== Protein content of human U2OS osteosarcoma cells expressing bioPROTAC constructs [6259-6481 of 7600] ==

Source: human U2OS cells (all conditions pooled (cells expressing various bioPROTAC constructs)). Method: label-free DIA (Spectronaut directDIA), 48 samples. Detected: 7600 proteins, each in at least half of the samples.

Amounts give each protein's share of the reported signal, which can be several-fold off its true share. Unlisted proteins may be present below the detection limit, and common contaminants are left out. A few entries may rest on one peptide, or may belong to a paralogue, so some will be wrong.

gene	protein_id	protein_name	amount (ppm)
ZNF280B	Q86YH2	Zinc finger protein 280B	4.7
RMDN2	Q96LZ7	Regulator of microtubule dynamics protein 2	4.7
STOM	P27105	Stomatin	4.7
CRY1	Q16526	Cryptochrome-1	4.7
APH1A	Q96BI3	Gamma-secretase subunit APH-1A	4.7
CHCHD4	Q8N4Q1	Mitochondrial intermembrane space import and assembly protein 40	4.7
FAM222B	Q8WU58	Protein FAM222B	4.7
PLD1	Q13393	Phospholipase D1	4.7
EID2	Q8N6I1	EP300-interacting inhibitor of differentiation 2	4.7
ZFAND5	O76080	AN1-type zinc finger protein 5	4.7
RMI2	Q96E14	RecQ-mediated genome instability protein 2	4.7
ELK1	P19419	ETS domain-containing protein Elk-1	4.7
E2F3	O00716	Transcription factor E2F3	4.7
ARMC5	Q96C12	Armadillo repeat-containing protein 5	4.7
TRPC4AP	Q8TEL6	Short transient receptor potential channel 4-associated protein	4.7
CENPN	Q96H22	Centromere protein N	4.7
MINK1	Q8N4C8	Misshapen-like kinase 1	4.7
EPHB3	P54753	Ephrin type-B receptor 3	4.7
ACVR1	Q04771	Activin receptor type-1	4.7
CHPF	Q8IZ52	Chondroitin sulfate synthase 2	4.7
DNASE1L1	P49184	Deoxyribonuclease-1-like 1	4.7
NUDT19	A8MXV4	Acyl-coenzyme A diphosphatase NUDT19	4.6
SAP30	O75446	Histone deacetylase complex subunit SAP30	4.6
MTARC2	Q969Z3	Mitochondrial amidoxime reducing component 2	4.6
CPNE2	Q96FN4	Copine-2	4.6
ZNF410	Q86VK4	Zinc finger protein 410	4.6
ITGB3	P05106	Integrin beta-3	4.6
PRR12	Q9ULL5	Proline-rich protein 12	4.6
CALCOCO1	Q9P1Z2	Calcium-binding and coiled-coil domain-containing protein 1	4.6
TIMM23	O14925	Mitochondrial import inner membrane translocase subunit Tim23	4.6
PHC1	P78364	Polyhomeotic-like protein 1	4.6
ZKSCAN8	Q15776	Zinc finger protein with KRAB and SCAN domains 8	4.6
EAPP	Q56P03	E2F-associated phosphoprotein	4.6
ITGB3BP	Q13352	Centromere protein R	4.6
NTHL1	P78549	Endonuclease III-like protein 1	4.6
TSTD2	Q5T7W7	Thiosulfate sulfurtransferase/rhodanese-like domain-containing protein 2	4.6
DPYSL5	Q9BPU6	Dihydropyrimidinase-related protein 5	4.6
MUTYH	Q9UIF7	Adenine DNA glycosylase	4.6
ANKRD49	Q8WVL7	Ankyrin repeat domain-containing protein 49	4.6
FRA10AC1	Q70Z53	Protein FRA10AC1	4.6
ZXDC	Q2QGD7	Zinc finger protein ZXDC	4.6
PXK	Q7Z7A4	PX domain-containing protein kinase-like protein	4.6
OGFRL1	Q5TC84	Opioid growth factor receptor-like protein 1	4.6
IBTK	Q9P2D0	Inhibitor of Bruton tyrosine kinase	4.6
PRKCQ	Q04759	Protein kinase C theta type	4.6
DSTYK	Q6XUX3	Dual serine/threonine and tyrosine protein kinase	4.6
HOMER2	Q9NSB8	Homer protein homolog 2	4.6
DGKA	P23743	Diacylglycerol kinase alpha	4.6
ANKRD27	Q96NW4	Ankyrin repeat domain-containing protein 27	4.6
TBKBP1	A7MCY6	TANK-binding kinase 1-binding protein 1	4.6
SNCG	O76070	Gamma-synuclein	4.6
RBSN	Q9H1K0	Rabenosyn-5	4.6
MND1	Q9BWT6	Meiotic nuclear division protein 1 homolog	4.6
APEX2	Q9UBZ4	DNA-(apurinic or apyrimidinic site) endonuclease 2	4.6
NSMCE4A	Q9NXX6	Non-structural maintenance of chromosomes element 4 homolog A	4.6
SLC25A15	Q9Y619	Mitochondrial ornithine transporter 1	4.6
TGIF1	Q15583	Homeobox protein TGIF1	4.6
ZMAT3	Q9HA38	Zinc finger matrin-type protein 3	4.6
NAT9	Q9BTE0	Alpha/beta-tubulin-N-acetyltransferase 9	4.6
FADS3	Q9Y5Q0	Fatty acid desaturase 3	4.6
NRDE2	Q9H7Z3	Nuclear exosome regulator NRDE2	4.5
COA4	Q9NYJ1	Cytochrome c oxidase assembly factor 4 homolog, mitochondrial	4.5
BIRC5	O15392	Baculoviral IAP repeat-containing protein 5	4.5
SKA2	Q8WVK7	Spindle and kinetochore-associated protein 2	4.5
MRPS21	P82921	Small ribosomal subunit protein bS21m	4.5
UXS1	Q8NBZ7	UDP-glucuronic acid decarboxylase 1	4.5
ALG13	Q9NP73	UDP-N-acetylglucosamine transferase subunit ALG13	4.5
PANX1	Q96RD7	Pannexin-1	4.5
NPAT	Q14207	Protein NPAT	4.5
CRACDL	Q6NV74	CRACD-like protein	4.5
TMEM192	Q8IY95	Transmembrane protein 192	4.5
TRAPPC13	A5PLN9	Trafficking protein particle complex subunit 13	4.5
FERMT1	Q9BQL6	Fermitin family homolog 1	4.5
MAPK7	Q13164	Mitogen-activated protein kinase 7	4.5
SYNJ2	O15056	Synaptojanin-2	4.5
SH3RF1	Q7Z6J0	E3 ubiquitin-protein ligase SH3RF1	4.5
ABITRAM	Q9NX38	Protein Abitram	4.5
TRAM1	Q15629	Translocating chain-associated membrane protein 1	4.5
ATP11C	Q8NB49	Phospholipid-transporting ATPase IG	4.5
MUL1	Q969V5	Mitochondrial ubiquitin ligase activator of NFKB 1	4.5
ASXL1	Q8IXJ9	Polycomb group protein ASXL1	4.5
ABL1	P00519	Tyrosine-protein kinase ABL1	4.5
MT1X	P80297	Metallothionein-1X	4.5
MYO1D	O94832	Unconventional myosin-Id	4.5
EEF1AKMT2	Q5JPI9	EEF1A lysine methyltransferase 2	4.5
DCLRE1B	Q9H816	5' exonuclease Apollo	4.5
CARNMT1	Q8N4J0	Carnosine N-methyltransferase	4.5
ATP5IF1	Q9UII2	ATPase inhibitor, mitochondrial	4.5
BCL11A	Q9H165	BCL11 transcription factor A	4.5
ZNF316	A6NFI3	Zinc finger protein 316	4.5
PCNT	O95613	Pericentrin	4.5
SLC38A7	Q9NVC3	Sodium-coupled neutral amino acid transporter 7	4.4
GPN3	Q9UHW5	GPN-loop GTPase 3	4.4
GSK3A	P49840	Glycogen synthase kinase-3 alpha	4.4
PIAS2	O75928	E3 SUMO-protein ligase PIAS2	4.4
UVRAG	Q9P2Y5	UV radiation resistance-associated gene protein	4.4
PDLIM3	Q53GG5	PDZ and LIM domain protein 3	4.4
EML2	O95834	Echinoderm microtubule-associated protein-like 2	4.4
PTDSS1	P48651	Phosphatidylserine synthase 1	4.4
SYP	P08247	Synaptophysin	4.4
KCT2	Q8NC54	Keratinocyte-associated transmembrane protein 2	4.4
NID1	P14543	Nidogen-1	4.4
GRK3	P35626	G protein-coupled receptor kinase 3	4.4
GNG10	P50151	Guanine nucleotide-binding protein G(I)/G(S)/G(O) subunit gamma-10	4.4
DGKE	P52429	Diacylglycerol kinase epsilon	4.4
SLC20A2	Q08357	Sodium-dependent phosphate transporter 2	4.4
ARHGAP10	A1A4S6	Rho GTPase-activating protein 10	4.4
PLA2G4A	P47712	Cytosolic phospholipase A2	4.4
OXR1	Q8N573	Oxidation resistance protein 1	4.4
VCPKMT	Q9H867	Protein N-lysine methyltransferase METTL21D	4.4
NRP1	O14786	Neuropilin-1	4.4
TAOK3	Q9H2K8	Serine/threonine-protein kinase TAO3	4.4
EDRF1	Q3B7T1	Erythroid differentiation-related factor 1	4.4
MRPL51	Q4U2R6	Large ribosomal subunit protein mL51	4.4
MAP9	Q49MG5	Microtubule-associated protein 9	4.4
BCL2L11	O43521	Bcl-2-like protein 11	4.4
ANAPC10	Q9UM13	Anaphase-promoting complex subunit 10	4.4
WDR35	Q9P2L0	WD repeat-containing protein 35	4.4
TMEM45A	Q9NWC5	Transmembrane protein 45A	4.4
PNPLA8	Q9NP80	Calcium-independent phospholipase A2-gamma	4.4
CCPG1	Q9ULG6	Cell cycle progression protein 1	4.4
TIAM1	Q13009	Rho guanine nucleotide exchange factor TIAM1	4.4
FOXJ2	Q9P0K8	Forkhead box protein J2	4.4
B4GALT7	Q9UBV7	Beta-1,4-galactosyltransferase 7	4.4
DDHD2	O94830	Triacylglycerol hydrolase DDHD2	4.4
ING5	Q8WYH8	Inhibitor of growth protein 5	4.3
POLR3H	Q9Y535	DNA-directed RNA polymerase III subunit RPC8	4.3
MBD1	Q9UIS9	Methyl-CpG-binding domain protein 1	4.3
PTPRE	P23469	Receptor-type tyrosine-protein phosphatase epsilon	4.3
FBXO21	O94952	F-box only protein 21	4.3
ITGB4	P16144	Integrin beta-4	4.3
STXBP6	Q8NFX7	Syntaxin-binding protein 6	4.3
ARNT	P27540	Aryl hydrocarbon receptor nuclear translocator	4.3
FAM86B2/FAM86B1/EEF2KMT	P0C5J1	Putative protein N-methyltransferase FAM86B2	4.3
SERPINA3	P01011	Alpha-1-antichymotrypsin	4.3
TRIAP1	O43715	TP53-regulated inhibitor of apoptosis 1	4.3
SREBF1	P36956	Sterol regulatory element-binding protein 1	4.3
TMEM63A	O94886	Mechanosensitive cation channel TMEM63A	4.3
SYTL4	Q96C24	Synaptotagmin-like protein 4	4.3
LAT	O43561	Linker for activation of T-cells family member 1	4.3
CD99L2	Q8TCZ2	CD99 antigen-like protein 2	4.3
TMEM115	Q12893	Transmembrane protein 115	4.3
WDSUB1	Q8N9V3	WD repeat, SAM and U-box domain-containing protein 1	4.3
TBX3	O15119	T-box transcription factor TBX3	4.3
DYNC2I2	Q96EX3	Cytoplasmic dynein 2 intermediate chain 2	4.3
INPP5K	Q9BT40	Inositol polyphosphate 5-phosphatase K	4.3
ATP9A	O75110	Probable phospholipid-transporting ATPase IIA	4.3
AKTIP	Q9H8T0	AKT-interacting protein	4.3
FBXW9	Q5XUX1	F-box/WD repeat-containing protein 9	4.3
OTUD7B	Q6GQQ9	OTU domain-containing protein 7B	4.3
PTPRA	P18433	Receptor-type tyrosine-protein phosphatase alpha	4.3
RHOF	Q9HBH0	Rho-related GTP-binding protein RhoF	4.3
GLI4	P10075	Zinc finger protein GLI4	4.3
CLIC2	O15247	Chloride intracellular channel protein 2	4.3
ANKRD11	Q6UB99	Ankyrin repeat domain-containing protein 11	4.3
R3HCC1L	Q7Z5L2	Coiled-coil domain-containing protein R3HCC1L	4.3
SIGMAR1	Q99720	Sigma non-opioid intracellular receptor 1	4.3
CCNY	Q8ND76	Cyclin-Y	4.3
STYX	Q8WUJ0	Serine/threonine/tyrosine-interacting protein	4.3
RFXAP	O00287	Regulatory factor X-associated protein	4.3
ARHGAP28	Q9P2N2	Rho GTPase-activating protein 28	4.3
GNPTG	Q9UJJ9	N-acetylglucosamine-1-phosphotransferase subunit gamma	4.3
CDKN1B	P46527	Cyclin-dependent kinase inhibitor 1B	4.3
KSR1	Q8IVT5	Kinase suppressor of Ras 1	4.3
EPHX2	P34913	Bifunctional epoxide hydrolase 2	4.3
KDM8	Q8N371	Bifunctional peptidase and arginyl-hydroxylase JMJD5	4.3
MIF4GD	A9UHW6	MIF4G domain-containing protein	4.3
MOSPD2	Q8NHP6	Motile sperm domain-containing protein 2	4.3
RHOBTB3	O94955	Rho-related BTB domain-containing protein 3	4.3
PHKA1	P46020	Phosphorylase b kinase regulatory subunit alpha, skeletal muscle isoform	4.3
IMPA2	O14732	Inositol monophosphatase 2	4.2
ZBTB38	Q8NAP3	Zinc finger and BTB domain-containing protein 38	4.2
KLHL12	Q53G59	Kelch-like protein 12	4.2
GPX7	Q96SL4	Glutathione peroxidase 7	4.2
PLCG2	P16885	1-phosphatidylinositol 4,5-bisphosphate phosphodiesterase gamma-2	4.2
ZSCAN18	Q8TBC5	Zinc finger and SCAN domain-containing protein 18	4.2
KDM5B	Q9UGL1	Lysine-specific demethylase 5B	4.2
ATF7	P17544	Cyclic AMP-dependent transcription factor ATF-7	4.2
MDM2	Q00987	E3 ubiquitin-protein ligase Mdm2	4.2
MYD88	Q99836	Myeloid differentiation primary response protein MyD88	4.2
PTPRK	Q15262	Receptor-type tyrosine-protein phosphatase kappa	4.2
JMJD7	P0C870	Bifunctional peptidase and (3S)-lysyl hydroxylase JMJD7	4.2
GALT	P07902	Galactose-1-phosphate uridylyltransferase	4.2
CLASRP	Q8N2M8	CLK4-associating serine/arginine rich protein	4.2
GFPT2	O94808	Glutamine--fructose-6-phosphate aminotransferase [isomerizing] 2	4.2
PIGG	Q5H8A4	GPI ethanolamine phosphate transferase 2, catalytic subunit	4.2
ANKS1A	Q92625	Ankyrin repeat and SAM domain-containing protein 1A	4.2
PIK3R1	P27986	Phosphatidylinositol 3-kinase regulatory subunit alpha	4.2
MSANTD3	Q96H12	Myb/SANT-like DNA-binding domain-containing protein 3	4.2
FGD5	Q6ZNL6	FYVE, RhoGEF and PH domain-containing protein 5	4.2
RETSAT	Q6NUM9	All-trans-retinol 13,14-reductase	4.2
MSRB1	Q9NZV6	Methionine-R-sulfoxide reductase B1	4.2
CCDC77	Q9BR77	Coiled-coil domain-containing protein 77	4.2
AP5S1	Q9NUS5	AP-5 complex subunit sigma-1	4.2
SNAPC4	Q5SXM2	snRNA-activating protein complex subunit 4	4.2
ANTXR2	P58335	Anthrax toxin receptor 2	4.2
LPIN2	Q92539	Phosphatidate phosphatase LPIN2	4.2
SLC9A6	Q92581	Sodium/hydrogen exchanger 6	4.2
HMGCR	P04035	3-hydroxy-3-methylglutaryl-coenzyme A reductase	4.2
UBE2J1	Q9Y385	Ubiquitin-conjugating enzyme E2 J1	4.2
RNF13	O43567	E3 ubiquitin-protein ligase RNF13	4.2
AGGF1	Q8N302	Angiogenic factor with G patch and FHA domains 1	4.2
KDM6A	O15550	Lysine-specific demethylase 6A	4.2
ZNF292	O60281	Zinc finger protein 292	4.1
SERPINE1	P05121	Plasminogen activator inhibitor 1	4.1
ACOX3	O15254	Peroxisomal acyl-coenzyme A oxidase 3	4.1
MAN2C1	Q9NTJ4	Alpha-mannosidase 2C1	4.1
SYNC	Q9H7C4	Syncoilin	4.1
DCXR	Q7Z4W1	L-xylulose reductase	4.1
AMOTL1	Q8IY63	Angiomotin-like protein 1	4.1
LDAH	Q9H6V9	Lipid droplet-associated hydrolase	4.1
NAT1	P18440	Arylamine N-acetyltransferase 1	4.1
MTF2	Q9Y483	Metal-response element-binding transcription factor 2	4.1
REX1BD	Q96EN9	Required for excision 1-B domain-containing protein	4.1
CDIN1	Q9Y2V0	CDAN1-interacting nuclease 1	4.1
FPGS	Q05932	Folylpolyglutamate synthase, mitochondrial	4.1
MBIP	Q9NS73	MAP3K12-binding inhibitory protein 1	4.1
MYL5	Q02045	Myosin light chain 5	4.1
POLR1H	Q9P1U0	DNA-directed RNA polymerase I subunit RPA12	4.1
TADA2B	Q86TJ2	Transcriptional adapter 2-beta	4.1
ZDHHC5	Q9C0B5	Palmitoyltransferase ZDHHC5	4.1
PRKCE	Q02156	Protein kinase C epsilon type	4.1
ACTMAP	Q5BKX5	Actin maturation protease	4.1